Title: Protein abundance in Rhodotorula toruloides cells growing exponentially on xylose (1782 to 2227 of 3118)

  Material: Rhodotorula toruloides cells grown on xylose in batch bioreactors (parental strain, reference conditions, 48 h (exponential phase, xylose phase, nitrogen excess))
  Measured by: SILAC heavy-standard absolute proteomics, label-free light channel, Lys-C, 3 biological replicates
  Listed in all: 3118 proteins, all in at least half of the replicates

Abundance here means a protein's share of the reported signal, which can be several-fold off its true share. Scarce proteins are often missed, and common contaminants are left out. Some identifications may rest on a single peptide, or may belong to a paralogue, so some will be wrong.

Rank	Gene name	Protein	Abundance (ppm)	Detected in
1782	RHTO_05355	Signal recognition particle subunit SRP68	22	3/3
1783	RHTO_06543	Vacuolar protein sorting-associated protein VPS17	22	3/3
1784	RHTO_04838	Phosphatidylinositol glycan, class O	22	3/3
1785	RHTO_03640	von Willebrand factor, type A domain containing protein	22	3/3
1786	RHTO_05006	Pinin/SDK/MemA protein domain containing protein	22	3/3
1787	RHTO_02366	Gamma-butyrobetaine dioxygenase, autophagy-related protein 8	22	3/3
1788	RHTO_03432	ATP-dependent RNA helicase A	22	3/3
1789	RHTO_08096	Vacuolar protein sorting-associated protein 29	22	3/3
1790	RHTO_01070	Ribonucleoside-diphosphate reductase subunit M2	22	3/3
1791	RHTO_00957	Ubiquitin carboxyl-terminal hydrolase 10	22	3/3
1792	RHTO_06585	Thymocyte nuclear protein 1	22	3/3
1793	RHTO_03732	Non-specific serine/threonine protein kinase	22	3/3
1794	RHTO_07360	WD repeat protein 61	22	3/3
1795	RHTO_07316	Chitin synthase, glycosyltransferase family 2 protein	21	3/3
1796	RHTO_01997	Peptidyl-prolyl cis-trans isomerase E	21	2/3
1797	RHTO_00760	U4/U6 small nuclear ribonucleoprotein PRP4	21	3/3
1798	RHTO_05041	Cellular morphogenesis-related protein	21	3/3
1799	RHTO_05766	FY-rich domain containing protein	21	3/3
1800	RHTO_02289	Protein required for assembly of ubiquinol cytochrome-c reductase complex (Cytochrome bc1 complex)	21	3/3
1801	RHTO_03074	protein-histidine N-methyltransferase	21	3/3
1802	RHTO_00557	Class V myosin	21	3/3
1803	RHTO_05151	DNA-directed RNA polymerase II subunit RPB3	21	3/3
1804	RHTO_01657	Flavin-containing monooxygenase	21	3/3
1805	RHTO_04644	Fumarylacetoacetate hydrolase family protein	21	3/3
1806	RHTO_02274	RNA polymerase-associated protein RTF1	21	3/3
1807	RHTO_08118	Uncharacterized protein	21	3/3
1808	RHTO_07476	Vacuolar protein sorting-associated protein 45	21	3/3
1809	RHTO_05174	Tricalbin	21	3/3
1810	RHTO_06802	Salicylate hydroxylase	21	3/3
1811	RHTO_00142	Pre-mRNA-splicing factor ATP-dependent RNA helicase PRP16	21	3/3
1812	RHTO_06141	Histidine triad nucleotide binding protein	21	3/3
1813	RHTO_03981	RanBP1 domain containing protein	21	3/3
1814	RHTO_00874	Heparinase II/III family protein	21	3/3
1815	RHTO_03807	Acetyltransferase GNAT family	21	3/3
1816	RHTO_05269	Prefoldin subunit 2	21	3/3
1817	RHTO_00948	Alpha/beta hydrolase, epoxide hydrolase-like protein	21	3/3
1818	RHTO_01865	Proteophosphoglycan ppg4	21	3/3
1819	RHTO_06962	Short-chain dehydrogenase/reductase SDR family protein	21	3/3
1820	RHTO_07022	Cytochrome c oxidase assembly protein	21	2/3
1821	RHTO_06101	SNF2 family helicase	21	3/3
1822	RHTO_02153	Syntaxin 12/13	21	3/3
1823	RHTO_03005	Replication factor C subunit 2	21	3/3
1824	RHTO_04590	DUF2235 family protein	21	3/3
1825	RHTO_00661	Zinc alcohol dehydrogenase	20	3/3
1826	RHTO_02357	Peptidase M20 domain-containing protein 2	20	3/3
1827	RHTO_04708	Iron-containing alcohol dehydrogenase	20	3/3
1828	RHTO_05000	Histone-like transcription factor (CBF/NF-Y)	20	3/3
1829	RHTO_04431	Protein of histidine phosphatase superfamily, clade-2	20	3/3
1830	RHTO_05280	1,3-beta-glucan synthase, glycosyltransferase family 48 protein	20	3/3
1831	RHTO_08154	Allantoicase	20	3/3
1832	RHTO_03678	DNA-directed RNA polymerase	20	3/3
1833	RHTO_05403	COP9 signalosome complex subunit 7	20	3/3
1834	RHTO_03726	Signal recognition particle, SRP9 subunit	20	3/3
1835	RHTO_04982	Rho GTPase-activating protein	20	3/3
1836	RHTO_02790	DUF250 domain contaning protein	20	3/3
1837	RHTO_05231	Dimethylaniline monooxygenase (N-oxide forming)	20	2/3
1838	RHTO_01889	Epidermal growth factor receptor substrate 15	20	3/3
1839	RHTO_00506	Translation initiation factor eIF-2B epsilon subunit	20	3/3
1840	RHTO_01309	Protein phosphatase 2c	20	3/3
1841	RHTO_03295	Uncharacterized protein	20	3/3
1842	RHTO_05663	Sortilin	20	3/3
1843	RHTO_00659	Protein tyrosine phosphatase	20	3/3
1844	RHTO_07090	Glycosyltransferase family 2 protein	20	3/3
1845	RHTO_06902	BolA domain protein	20	3/3
1846	RHTO_05055	Putative methyltransferase c20orf7 mitochondrial	20	3/3
1847	RHTO_00485	Centrin 3	20	3/3
1848	RHTO_04341	tRNA-dihydrouridine(47) synthase	20	3/3
1849	RHTO_07562	Salicylate hydroxylase	20	3/3
1850	RHTO_01190	AP-2 complex subunit alpha	20	3/3
1851	RHTO_05241	Uncharacterized protein	20	3/3
1852	RHTO_05068	Uncharacterized protein	20	3/3
1853	RHTO_04069	COP9 signalosome complex subunit 3	20	3/3
1854	RHTO_01403	Protein transport protein Sec61 subunit beta	19	3/3
1855	RHTO_01078	SURF1-like protein	19	3/3
1856	RHTO_01574	C2H2 finger and ankyrin domain protein	19	3/3
1857	RHTO_00718	SPX and EXS domain containing protein	19	3/3
1858	RHTO_07626	Ribosomal protein L1 superfamily protein	19	3/3
1859	RHTO_05556	Uncharacterized protein	19	3/3
1860	RHTO_01193	Trafficking protein particle complex subunit BET3	19	3/3
1861	RHTO_00588	COP9 signalosome complex subunit 1	19	3/3
1862	RHTO_03743	ASF1-like histone chaperone	19	3/3
1863	RHTO_00273	5-hydroxyisourate hydrolase	19	3/3
1864	RHTO_04211	AP complex subunit sigma	19	3/3
1865	RHTO_03049	Phosphoglycerate mutase	19	3/3
1866	RHTO_04970	50S ribosomal protein l33	19	2/3
1867	RHTO_04434	2-deoxyglucose-6-phosphatase	19	3/3
1868	RHTO_02709	C-8 sterol isomerase (Erg-1)	19	3/3
1869	RHTO_07542	Uncharacterized protein	19	3/3
1870	RHTO_04340	Uncharacterized protein	19	2/3
1871	RHTO_01395	Chromatin structure-remodeling complex protein RSC7	19	3/3
1872	RHTO_00266	ABC transporter	19	3/3
1873	RHTO_05490	Tether containing UBX domain for GLUT4	19	2/3
1874	RHTO_02278	Formin binding protein	19	3/3
1875	RHTO_00176	Paired amphipathic helix protein Sin3a	19	3/3
1876	RHTO_01677	Memo-related protein	19	3/3
1877	RHTO_00024	Cystathionine beta-synthase	19	3/3
1878	RHTO_01506	ATP-dependent rna helicase dob1	19	3/3
1879	RHTO_07903	Golgi phosphoprotein 3 family protein	19	3/3
1880	RHTO_02627	Chaperone protein	19	3/3
1881	RHTO_06264	Zinc finger, C2H5-type domain containing protein	19	3/3
1882	RHTO_00444	Signal recognition particle, SRP14 subunit	19	3/3
1883	RHTO_04100	Mitochondrial ribosomal protein subunit L20-domain containing protein	19	3/3
1884	RHTO_00126	Mitochondrial processing peptidase	19	3/3
1885	RHTO_07007	Capsular associated protein, glycosyltransferase family 90 protein	18	3/3
1886	RHTO_01587	Phosphatidylserine decarboxylase	18	3/3
1887	RHTO_03942	Chitin synthase	18	3/3
1888	RHTO_05862	Vacuolar sorting protein VPS24	18	3/3
1889	RHTO_06149	NmrA-like domain containing protein	18	3/3
1890	RHTO_07971	F-box and WD repeat domain containing protein	18	3/3
1891	RHTO_03589	Transcription factor Mbp1	18	3/3
1892	RHTO_03920	Maltose O-acetyltransferase	18	3/3
1893	RHTO_08056	Cyclic-nucleotide phosphodiesterase	18	3/3
1894	RHTO_03242	PH domain containing protein	18	3/3
1895	RHTO_06772	Capsular associated protein, glycosyltransferase family 90 protein	18	3/3
1896	RHTO_03725	Prefoldin subunit 3	18	3/3
1897	RHTO_00806	Aspartyl-tRNA synthetase	18	3/3
1898	RHTO_03509	Replication factor C subunit 4	18	3/3
1899	RHTO_04324	Signal peptidase complex subunit 2	18	3/3
1900	RHTO_03397	Proteophosphoglycan ppg4	18	3/3
1901	RHTO_05506	S-adenosylmethionine decarboxylase	18	3/3
1902	RHTO_03599	Nucleolar essential protein 1	18	3/3
1903	RHTO_05111	WD repeat protein, G protein beta subunit-like protein	18	3/3
1904	RHTO_00144	Translation initiation factor eIF-2B delta subunit	18	3/3
1905	RHTO_02236	Cytoskeleton assembly control protein Sla1	18	3/3
1906	RHTO_08124	Uncharacterized protein	18	3/3
1907	RHTO_00456	Chitin synthase, glycosyltransferase family 2 protein	18	3/3
1908	RHTO_05266	DnaJ family protein	18	3/3
1909	RHTO_01444	RNA-binding protein	18	3/3
1910	RHTO_07023	Exopolyphosphatase	18	3/3
1911	RHTO_07523	Urease accessory protein ureg	18	3/3
1912	RHTO_03139	Methionyl-tRNA synthetase	18	3/3
1913	RHTO_07590	Mitochondrial NAD+ transporter	18	3/3
1914	RHTO_01469	tRNA ligase	18	3/3
1915	RHTO_01884	Proteophosphoglycan ppg4	18	3/3
1916	RHTO_07037	ABC-2 type transporter, pleiotropic drug resistance	18	3/3
1917	RHTO_02978	Plasma membrane protein	18	3/3
1918	RHTO_06217	SNF7 family protein, charged multivesicular body protein 2A	18	3/3
1919	RHTO_03536	3-carboxymuconate cyclase	17	3/3
1920	RHTO_06416	Pre-mRNA-splicing factor 18	17	3/3
1921	RHTO_01492	Oxysterol-binding protein	17	3/3
1922	RHTO_03636	Stress response protein NST1	17	3/3
1923	RHTO_04495	Phospholipid/glycerol acyltransferase domain-containing protein	17	3/3
1924	RHTO_06817	Sec7 guanine nucleotide exchange factor	17	3/3
1925	RHTO_03719	Phosphatidylethanolamine N-methyltransferase	17	3/3
1926	RHTO_01801	Uncharacterized protein	17	3/3
1927	RHTO_04282	50S ribosomal protein	17	2/3
1928	RHTO_01632	DNA ligase	17	3/3
1929	RHTO_05261	V-type proton ATPase subunit F	17	3/3
1930	RHTO_05902	Glycosyltransferase family 2 protein	17	3/3
1931	RHTO_01844	Ubiquitin carboxyl-terminal hydrolase	17	3/3
1932	RHTO_05252	Maintenance of telomere capping protein 1	17	3/3
1933	RHTO_02421	Proteasome subunit beta	17	2/3
1934	RHTO_04221	Cell division control protein	17	3/3
1935	RHTO_05195	Uncharacterized protein	17	3/3
1936	RHTO_06123	Endothelin-converting enzyme, metalloendopeptidase	17	3/3
1937	RHTO_06787	Glycosyltransferase family 90 protein	17	3/3
1938	RHTO_01131	DnaJ family protein	17	3/3
1939	RHTO_03661	Peroxisomal biogenesis factor 14	17	3/3
1940	RHTO_05201	Ubiquitin carboxyl-terminal hydrolase 4/11/15	17	3/3
1941	RHTO_05973	Translocation protein SEC72	17	2/3
1942	RHTO_06106	Uncharacterized protein	17	2/3
1943	RHTO_05632	Protein serine/threonine kinase	16	3/3
1944	RHTO_04779	Cactin	16	3/3
1945	RHTO_01697	Ribosomal RNA-processing protein 15	16	3/3
1946	RHTO_01418	Bet1-like protein	16	3/3
1947	RHTO_04489	Protein of YEATS family	16	3/3
1948	RHTO_07885	Serine/threonine protein kinase FSK	16	3/3
1949	RHTO_02732	Beta-lactamase-like protein 2	16	3/3
1950	RHTO_01203	Metacaspase CasA	16	3/3
1951	RHTO_07026	GDP/GTP exchange factor Sec2p	16	3/3
1952	RHTO_00395	Transcription regulator HTH, APSES-type	16	3/3
1953	RHTO_07935	WD repeat protein 70	16	3/3
1954	RHTO_04928	Translational activator	16	3/3
1955	RHTO_03487	Structural maintenance of chromosomes protein	16	3/3
1956	RHTO_01896	Mitochondrial escape protein 2	16	3/3
1957	RHTO_04004	SH3 domain protein	16	3/3
1958	RHTO_01999	C6 transcription factor	16	3/3
1959	RHTO_02586	SNARE protein syntaxin 18/UFE1	16	3/3
1960	RHTO_06464	Glutathione S-transferase	16	3/3
1961	RHTO_08135	rRNA processing protein	16	3/3
1962	RHTO_02006	Exosome complex component RRP4	16	3/3
1963	RHTO_06984	Trafficking protein particle complex subunit 2	16	3/3
1964	RHTO_04288	Uncharacterized protein	16	3/3
1965	RHTO_06004	Threonine dehydratase	16	3/3
1966	RHTO_00382	KRR1 small subunit processome component	16	3/3
1967	RHTO_06960	Protein of glucose/ribitol dehydrogenase family	16	3/3
1968	RHTO_08072	FAD-dependent pyridine nucleotide-disulfide oxidoreductase	16	3/3
1969	RHTO_02477	Mob1/phocein family protein	16	3/3
1970	RHTO_06722	Regulator of gluconeogenesis	16	3/3
1971	RHTO_04810	Pyridoxal phosphate homeostasis protein	16	3/3
1972	RHTO_00239	dCMP deaminase	16	3/3
1973	RHTO_03069	Exostosin-like protein, glycosyltransferase family 47 protein	16	3/3
1974	RHTO_03255	Two-component response regulator	16	3/3
1975	RHTO_05581	Beta-glucosidase	16	3/3
1976	RHTO_05427	Rab GTPase activator	16	3/3
1977	RHTO_00143	Aromatic amino acid aminotransferase I	16	3/3
1978	RHTO_05498	Exportin-T	16	3/3
1979	RHTO_03246	NAD dependent oxidoreductase	16	3/3
1980	RHTO_03541	Nuclear protein localization protein 4-like protein	16	3/3
1981	RHTO_06369	Vacuolar protein sorting 26	16	3/3
1982	RHTO_06833	Cytochrome P450, family 3, subfamily A	16	3/3
1983	RHTO_07522	Phytase	16	3/3
1984	RHTO_01716	Bifunctional dihydroflavonol 4-reductase/flavanone 4-reductase	16	3/3
1985	RHTO_02582	Poly(A) polymerase Pla1	16	3/3
1986	RHTO_01644	DDT domain-containing protein	16	3/3
1987	RHTO_05842	Golgi matrix protein	15	3/3
1988	RHTO_07039	IRSp53/MIM-like domain-containing protein	15	3/3
1989	RHTO_02552	Apa2p	15	3/3
1990	RHTO_06974	Aminotransferase, classes I and II	15	3/3
1991	RHTO_03169	Uncharacterized protein	15	3/3
1992	RHTO_05312	Nucleolar GTP-binding protein	15	3/3
1993	RHTO_06958	Alpha 1,3-glucosidase, glycoside hydrolase family 31 protein	15	3/3
1994	RHTO_06029	Aspartic-type endopeptidase	15	2/3
1995	RHTO_05479	tRNA (guanine(26)-N(2))-dimethyltransferase	15	3/3
1996	RHTO_04802	ATP-dependent rna helicase drs1	15	3/3
1997	RHTO_06596	Inositol/phosphatidylinositol phosphatase	15	3/3
1998	RHTO_05584	Nuclear pore complex protein Nup160	15	3/3
1999	RHTO_00313	mRNA guanylyltransferase	15	3/3
2000	RHTO_00006	Hydroxymethylglutaryl-CoA lyase	15	2/3
2001	RHTO_00406	Intra-Golgi transport-related protein	15	3/3
2002	RHTO_01491	COP9 signalosome complex subunit 5	15	3/3
2003	RHTO_04121	Transcription elongation factor B, polypeptide 1	15	2/3
2004	TRM5	tRNA (guanine(37)-N1)-methyltransferase	15	3/3
2005	RHTO_04578	C6 transcription factor	15	3/3
2006	RHTO_03080	Replication factor A2	15	3/3
2007	RHTO_04012	Mitochondrial outer membrane protein	15	3/3
2008	RHTO_01996	Uridine kinase	15	3/3
2009	RHTO_03508	Ubiquitin-conjugating enzyme E2 O	15	3/3
2010	RHTO_02816	SCY1-like protein kinase	15	3/3
2011	RHTO_07424	Smad nuclear-interacting protein 1	15	3/3
2012	RHTO_02473	Transcription corepressor	15	3/3
2013	RHTO_05324	Pirin family protein	15	3/3
2014	RHTO_01700	Proteophosphoglycan ppg4	15	3/3
2015	RHTO_07722	Pre-mRNA-processing factor 6	15	3/3
2016	RHTO_01252	C-22 sterol desaturase	15	3/3
2017	RHTO_00639	Allantoinase	15	3/3
2018	RHTO_00231	Pre-mRNA-splicing factor 38A	14	3/3
2019	RHTO_05826	Nucleoporin Nup40	14	3/3
2020	RHTO_01512	Arylalkylamine N-acetyltransferase	14	3/3
2021	RHTO_03483	Type II pantothenate kinase	14	3/3
2022	RHTO_03895	Chorismate mutase	14	3/3
2023	RHTO_06910	Protein of DUF0538 family	14	3/3
2024	RHTO_05924	AMP-activated protein kinase beta subunit	14	3/3
2025	RHTO_04564	Zinc finger, PHD-type protein	14	3/3
2026	RHTO_04958	Lipid particle protein	14	2/3
2027	RHTO_05545	Protein DOM34 homolog	14	3/3
2028	RHTO_08144	Methyltransferase domain-containing protein	14	3/3
2029	RHTO_04787	Mitochondrial carrier protein RIM2	14	3/3
2030	RHTO_06876	DUF2423 domain-containing protein	14	3/3
2031	RHTO_00522	Choline dehydrogenase	14	3/3
2032	RHTO_07824	Peroxisomal biogenesis factor 5	14	3/3
2033	RHTO_00355	Protein arginine N-methyltransferase	14	3/3
2034	RHTO_02015	Uncharacterized protein	14	2/3
2035	RHTO_02787	Uncharacterized protein	14	3/3
2036	RHTO_01090	Oxidoreductase,Oxoglutarate/iron-dependent oxygenase family	14	3/3
2037	RHTO_01781	DNA helicase	14	3/3
2038	RHTO_03724	Endothelin-converting enzyme, metalloendopeptidase	14	2/3
2039	RHTO_07731	Benzodiazepine receptor family protein	14	2/3
2040	RHTO_06656	Proteasome assembly chaperone 3	14	2/3
2041	RHTO_05740	Protein of short-chain dehydrogenase/reductase SDR family	14	3/3
2042	RHTO_02998	RNA binding protein Jsn1	14	3/3
2043	RHTO_06980	Eukaryotic translation initiation factor	14	3/3
2044	RHTO_01065	Nucleolar GTP-binding protein 2	14	3/3
2045	RHTO_03213	Translation initiation factor eIF-2B alpha subunit	14	3/3
2046	RHTO_04526	Phospholipase	14	3/3
2047	RHTO_01678	Uncharacterized protein	14	3/3
2048	RHTO_02132	Uncharacterized protein	14	3/3
2049	RHTO_05356	Carboxymethylenebutenolidase	14	3/3
2050	RHTO_01003	Proteophosphoglycan 5	14	3/3
2051	RHTO_00727	Structural maintenance of chromosomes protein	14	3/3
2052	RHTO_04680	TPR domain containing protein	14	3/3
2053	RHTO_00748	ATP-binding cassette, subfamily B (MDR/TAP), member 1	14	3/3
2054	RHTO_00668	NADH:ubiquinone oxidoreductase, 17.2kDa subunit	14	3/3
2055	RHTO_04276	Pyridoxamine phosphate oxidase family protein	14	3/3
2056	RHTO_01973	Protein-serine/threonine kinase	14	3/3
2057	RHTO_00848	Uncharacterized protein	14	2/3
2058	RHTO_04579	Acyl-CoA dehydrogenase	14	3/3
2059	RHTO_01225	Phospholipid binding protein	14	3/3
2060	RHTO_03163	Signal recognition particle receptor subunit beta	14	3/3
2061	RHTO_07704	Transformation/transcription domain-associated protein	14	3/3
2062	RHTO_05057	U3 small nucleolar RNA-associated protein MPP10	13	3/3
2063	RHTO_00829	ER to Golgi transport-related protein	13	3/3
2064	RHTO_07807	ATPase, AAA-type domain containing protein	13	3/3
2065	RHTO_02266	Amidase family protein	13	3/3
2066	RHTO_07347	tRNA nucleotidyltransferase (CCA-adding enzyme)	13	3/3
2067	RHTO_05029	COP9 signalosome complex subunit 12	13	3/3
2068	RHTO_04354	DNA damage response protein	13	3/3
2069	RHTO_06211	BTB domain transcription factor	13	3/3
2070	RHTO_02036	Endonuclease relaxase, MobA/VirD2 family protein	13	3/3
2071	RHTO_03638	Mitochondrial intermediate peptidase	13	3/3
2072	RHTO_06407	TEA domain family protein	13	3/3
2073	RHTO_02981	Anhydro-N-acetylmuramic acid kinase	13	3/3
2074	RHTO_08117	Cullin 4	13	3/3
2075	RHTO_06778	Heat shock transcription factor	13	2/3
2076	RHTO_00890	WD repeat domain 75	13	3/3
2077	RHTO_06842	Peroxisomal 3,2-trans-enoyl-CoA isomerase	13	3/3
2078	RHTO_07979	DNA primase large subunit	13	3/3
2079	RHTO_02970	Zinc finger, RING-type domain containing protein	13	3/3
2080	RHTO_06232	TRAPP complex subunit Bet5	13	3/3
2081	RHTO_06233	Peptide alpha-N-acetyltransferase Nat2	13	3/3
2082	RHTO_07245	Cell cycle control protein, Cwf14	13	3/3
2083	RHTO_00330	Secretory pathway protein Ssp120	13	3/3
2084	RHTO_03024	Transcription initiation factor tfiid complex 60 kDa subunit	13	3/3
2085	RHTO_05841	60S ribosomal export protein NMD3	13	3/3
2086	RHTO_04973	Sec1 family protein	13	3/3
2087	RHTO_04502	Nuclear pore complex protein Nup205	13	3/3
2088	RHTO_00805	Alpha/beta hydrolase fold-3 domain containing protein	13	3/3
2089	RHTO_07222	F-box and leucine-rich repeat protein GRR1	13	3/3
2090	RHTO_00255	Pre-mrna-splicing ATP-dependent RNA helicase DDX23/PRP28	13	3/3
2091	RHTO_08131	Short-chain dehydrogenase/reductase SDR family protein	13	3/3
2092	RHTO_06835	Capsule protein, glycosyltransferase family 69 protein	13	3/3
2093	RHTO_05344	Glucoamylase, glycoside hydrolase family 15 protein	13	3/3
2094	RHTO_03082	Mini-chromosome maintenance complex-binding protein	13	3/3
2095	RHTO_02575	Ubiquitin-like domain-containing CTD phosphatase 1	13	3/3
2096	RHTO_06301	U3 small nucleolar RNA-associated protein 13	13	3/3
2097	RHTO_06591	Metal ion binding protein	13	3/3
2098	RHTO_06840	Protein-histidine kinase	13	3/3
2099	RHTO_05615	RNA-processing, Lsm domain protein	13	3/3
2100	RHTO_00826	DUF221 domain containing protein	13	3/3
2101	RHTO_02843	DUF858, methyltransferase-like family protein	13	3/3
2102	RHTO_01663	General transcription and DNA repair factor IIH	13	3/3
2103	RHTO_01149	Histone deacetylase 1/2	13	3/3
2104	RHTO_02333	Acid phosphatase	13	3/3
2105	RHTO_06385	Uncharacterized protein	13	3/3
2106	RHTO_04521	Tetratricopeptide repeat containing protein	13	3/3
2107	RHTO_06014	ATP-dependent DNA helicase 2 subunit 1	13	3/3
2108	RHTO_02650	Tubulin-tyrosine ligase	13	3/3
2109	RHTO_03193	1-acylglycerone phosphate reductase	13	3/3
2110	RHTO_01724	5-methyltetrahydropteroyltriglutamate-homocysteine S-methyltransferase	12	3/3
2111	RHTO_05033	Sucrase/ferredoxin-like family protein	12	3/3
2112	RHTO_03994	Guanosine-diphosphatase	12	3/3
2113	RHTO_05182	RNA polymerase-associated protein LEO1	12	3/3
2114	RHTO_07883	Cystinosin/ERS1p repeat protein	12	3/3
2115	RHTO_02991	CDK inhibitor PHO81	12	3/3
2116	RHTO_02710	YL1 nuclear family, transcription factor	12	3/3
2117	RHTO_07071	Proteinase inhibitor domain containing protein	12	3/3
2118	RHTO_07261	Acyl-CoA thioester hydrolase	12	3/3
2119	RHTO_01684	Exosome complex exonuclease DIS3/RRP44	12	3/3
2120	RHTO_01518	D-isomer specific 2-hydroxyacid dehydrogenase	12	3/3
2121	RHTO_07225	Exocyst complex component protein	12	3/3
2122	RHTO_07314	Pre-rrna processing protein	12	3/3
2123	RHTO_07983	DNA-directed RNA polymerase subunit	12	3/3
2124	RHTO_05817	Thioredoxin Trp26 family protein	12	3/3
2125	RHTO_06277	Signal recognition particle subunit SRP19	12	3/3
2126	RHTO_01388	Calcium calmodulin-dependent protein kinase	12	3/3
2127	RHTO_07757	Coiled-coil domain-containing protein 25	12	3/3
2128	RHTO_06169	Arrestin/PY protein 1	12	3/3
2129	RHTO_00428	Eukaryotic translation initiation factor 3 62 kDa subunit	12	3/3
2130	RHTO_06858	Amidase	12	3/3
2131	RHTO_04984	WD40 repeat containing protein	12	3/3
2132	RHTO_00690	DNA primase	12	3/3
2133	RHTO_02203	Serine/arginine repetitive matrix protein 2	12	3/3
2134	RHTO_03596	Oxidoreductase,Oxoglutarate/iron-dependent oxygenase family	12	3/3
2135	RHTO_01545	Calcium-activated chloride channel family protein	12	3/3
2136	RHTO_04403	Arf GTPase activating protein	12	2/3
2137	RHTO_02508	HD domain containing protein	12	3/3
2138	RHTO_06280	ENTH domain containing protein	12	3/3
2139	RHTO_07021	Aminomethyltransferase	12	2/3
2140	RHTO_03188	Alpha 1,2-mannosyltransferase, glycosyltransferase family 15 protein	12	3/3
2141	RHTO_06965	U4/U6 small nuclear ribonucleoprotein PRP31	12	3/3
2142	RHTO_01321	Ribosomal rna-processing protein 12	12	3/3
2143	RHTO_04648	Rho GTPase	12	3/3
2144	RHTO_07249	Zinc-binding alcohol	12	3/3
2145	RHTO_00800	Periodic tryptophan protein 2	12	3/3
2146	RHTO_05363	Late secretory pathway protein AVL9 family protein	12	3/3
2147	RHTO_01888	Phosphoribosylglycinamide formyltransferase	12	3/3
2148	RHTO_05544	GCN5-related N-acetyltransferase (GNAT)	12	2/3
2149	RHTO_05690	Transcription elongation regulator 1	12	3/3
2150	RHTO_02766	mRNA cap guanine-N7 methyltransferase	12	3/3
2151	RHTO_07478	Uncharacterized protein	12	3/3
2152	RHTO_05832	Serine/threonine-protein kinase TOR	12	3/3
2153	RHTO_05081	Uncharacterized protein	12	3/3
2154	RHTO_05437	ABC bile acid transporter	12	3/3
2155	RHTO_04747	Quinone oxidoreductase	12	3/3
2156	RHTO_00055	Chromosome segregation protein, Pcs1	12	3/3
2157	RHTO_01649	Complex 1 LYR protein domain-containing protein	12	3/3
2158	RHTO_05369	WD repeat protein, U3 small nucleolar RNA-associated protein 12	12	3/3
2159	RHTO_00186	Nucleoporin Pom152	11	3/3
2160	RHTO_03039	Nucleus protein	11	3/3
2161	RHTO_00787	U4 tri-SnRNP-associated protein 1	11	3/3
2162	RHTO_02561	Uncharacterized protein	11	3/3
2163	RHTO_07938	ATP-dependent helicase STH1/SNF2	11	3/3
2164	RHTO_01404	Chitin synthase activator	11	3/3
2165	MMM1	Maintenance of mitochondrial morphology protein 1	11	2/3
2166	RHTO_06557	Raffinose synthase protein Sip1, glycoside hydrolase family 36 protein	11	3/3
2167	RHTO_02521	Cell polarity protein	11	3/3
2168	RHTO_04206	Non-specific serine/threonine protein kinase	11	3/3
2169	RHTO_06288	ABC metal ion transporter, putative	11	3/3
2170	RHTO_01015	Membrane protein	11	3/3
2171	RHTO_02419	Cleavage and polyadenylation specificity factor subunit 3	11	3/3
2172	RHTO_07973	Actin-related protein 5	11	3/3
2173	RHTO_06892	WD repeat protein, Quinonprotein alcohol dehydrogenase-like protein	11	3/3
2174	RHTO_00776	Pre-mRNA-splicing factor CWC26	11	3/3
2175	RHTO_01714	Long-chain fatty alcohol oxidase, FAO1	11	3/3
2176	RHTO_00694	Fasciclin domain family protein	11	3/3
2177	RHTO_03998	NADH dehydrogenase	11	3/3
2178	RHTO_02335	WD repeat protein, U3 small nucleolar RNA-associated protein 21	11	3/3
2179	RHTO_00665	CMP/dCMP deaminase, zinc-binding domain containing protein	11	3/3
2180	RHTO_02660	DNA polymerase	11	3/3
2181	RHTO_01238	Endophilin-A	11	3/3
2182	RHTO_04273	Cell cycle control protein, Cwf19	11	3/3
2183	RHTO_06124	CCR4-NOT transcription complex subunit 4	11	3/3
2184	RHTO_07881	Uncharacterized protein	11	3/3
2185	RHTO_06724	Aldehyde dehydrogenase	11	3/3
2186	RHTO_05211	Glutaredoxin domain-containing protein	11	3/3
2187	RHTO_04401	E3 ubiquitin protein ligase	11	3/3
2188	RHTO_02466	Ribosomal RNA-processing protein 8	11	3/3
2189	RHTO_01558	Phosphate transporter	11	3/3
2190	RHTO_02047	5-aminolevulinate synthase	11	3/3
2191	RHTO_02820	Type 2A phosphatase-associated protein 42	11	3/3
2192	RHTO_04937	Protein AIR1/2	11	3/3
2193	RHTO_01713	L-arabinokinase	11	3/3
2194	RHTO_01279	RRP7 domain-containing protein	11	3/3
2195	RHTO_04824	EKC/KEOPS complex, subunit Pcc1	11	2/3
2196	YTM1	Ribosome biogenesis protein YTM1	10	3/3
2197	RHTO_02379	Potassium channel subfamily K, other eukaryote	10	3/3
2198	RHTO_07557	Zinc finger, CCHC-type protein	10	3/3
2199	RHTO_03646	Glycerol-3-phosphate-acyltransferase	10	3/3
2200	RHTO_06583	Uncharacterized protein	10	3/3
2201	RHTO_03632	Non-specific serine/threonine protein kinase	10	3/3
2202	RHTO_00701	TatD DNase family protein	10	3/3
2203	RHTO_06564	Short-chain dehydrogenase/reductase SDR family protein	10	2/3
2204	RHTO_02968	Chaperone regulator	10	3/3
2205	RHTO_06318	Chromo domain-like containing protein	10	3/3
2206	RHTO_06812	AMFR protein	10	3/3
2207	RHTO_03644	CsbD-like family protein	10	3/3
2208	RHTO_02917	DNA polymerase phi subunit	10	3/3
2209	RHTO_04475	Zinc finger protein, U4/U6.U5 tri-snRNP component SNU23	10	3/3
2210	RHTO_00624	Methionyl-tRNA formyltransferase	10	3/3
2211	RHTO_00500	60kDa lysophospholipase	10	3/3
2212	RHTO_03160	A-pheromone processing metallopeptidase ste23	10	3/3
2213	RHTO_04548	Uncharacterized protein	10	3/3
2214	RHTO_05297	RNA-binding protein	10	3/3
2215	RHTO_05025	Isochorismatase-like domain containing protein	10	2/3
2216	RHTO_07495	Nuclear pore complex protein Nup98-Nup96	10	3/3
2217	RHTO_01234	CTLH domain-containing protein	10	3/3
2218	RHTO_04891	NADH dehydrogenase [ubiquinone] 1 alpha subcomplex subunit 4	10	3/3
2219	RHTO_03511	Alpha/beta hydrolase fold protein	10	3/3
2220	RHTO_02676	Ribosome biogenesis protein Tsr1	10	3/3
2221	RHTO_05327	COBW domain containing protein 2	10	3/3
2222	RHTO_02517	Enoyl-CoA hydratase	10	3/3
2223	RHTO_05641	Crossover junction endonuclease MUS81	10	3/3
2224	RHTO_00052	Cullin 3	10	3/3
2225	RHTO_07166	Iron-sulfur cluster assembly accessory protein Isa2	10	3/3
2226	RHTO_05499	DNA ligase	10	3/3
2227	RHTO_07589	pH signal transduction protein	9.9	3/3